# Mgarp Mitochondria-localized glutamic acid-rich protein, Rattus norvegicus

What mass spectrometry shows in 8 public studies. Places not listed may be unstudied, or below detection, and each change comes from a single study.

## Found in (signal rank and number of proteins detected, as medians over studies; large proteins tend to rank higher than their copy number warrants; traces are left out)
retina  no. 230 of 350 (1 study)
PC12 cells  no. 910 of 3600 (1 study)
cultured neuronal cells  no. 2000 of 6300 (1 study)
heart primordium  no. 4400 of 7200 (1 study)
bone marrow mesenchymal stromal cells  no. 4800 of 7300 (1 study)

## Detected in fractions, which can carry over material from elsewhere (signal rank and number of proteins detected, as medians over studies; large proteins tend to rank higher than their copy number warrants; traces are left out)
adrenal cortex, extracellular matrix  no. 30 of 170 (1 study)

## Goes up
angiotumoroids of primary rat breast tumor cells co-cultured with adipose-derived microvascular fragments in low-attachment culture vs spheroids of rat adipose-derived microvascular fragments grown in low-attachment culture; angiotumoroid (tumor cells plus microvascular fragments) vs microvascular fragment spheroid: 1.5-fold (n=4)
neonatal rat ventricular myocytes in culture; Tbx18 transduction vs GFP transduction: 2.5-fold (n=5)